## PLGRKT, Plasminogen receptor with a C-terminal lysine, Sus scrofa

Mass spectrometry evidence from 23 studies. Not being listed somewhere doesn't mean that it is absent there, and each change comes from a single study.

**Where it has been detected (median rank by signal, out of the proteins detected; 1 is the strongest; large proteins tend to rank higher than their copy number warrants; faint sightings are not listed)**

- heart	no. 340 of 2400 (1 study)
- right atrium	no. 920 of 5200 (1 study)
- anterior pituitary cells	no. 1100 of 6400 (1 study)
- pancreatic ductal organoids	no. 1300 of 8300 (1 study)
- jejunum	no. 930 of 3500 (1 study)
- pancreas	no. 1300 of 6500 (2 studies, 810 to 1800)
- lung	no. 1100 of 4600 (1 study)
- right ventricle	no. 1200 of 5000 (1 study)
- heart left ventricle	no. 880 of 2400 (2 studies, 610 to 1200)
- left atrium	no. 1300 of 5200 (1 study)
- heart	no. 680 of 1400 (1 study)
- distal colon	no. 1100 of 3200 (1 study)
- longissimus dorsi muscle	no. 1400 of 5100 (1 study)
- skeletal muscle	no. 1100 of 3000 (1 study)
- liver	no. 1300 of 3700 (2 studies, 1200 to 1400)
- proximal colon	no. 1600 of 3500 (1 study)
- caudate nucleus	no. 2000 of 5100 (1 study)
- lung lower lobe	no. 1600 of 3200 (1 study)
- granulosa cells	no. 1800 of 3700 (2 studies, 1500 to 2100)
- left ventricle	no. 2100 of 5000 (1 study)
- duodenum	no. 1800 of 3500 (1 study)
- stomach pylorus	no. 1700 of 3000 (1 study)
- lung upper lobe	no. 1700 of 2900 (1 study)
- pituitary gland	no. 2600 of 6400 (1 study)
- endometrium	no. 2300 of 5100 (1 study)
- peripheral blood mononuclear cells	no. 1800 of 2800 (1 study)
- kidney	no. 2100 of 3300 (1 study)
- cecum	no. 2200 of 3500 (1 study)

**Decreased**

- longissimus dorsi muscle of small-body Lijiang pigs | 6 months vs 0 months old, small-body Lijiang pigs | 1.9× (n=3)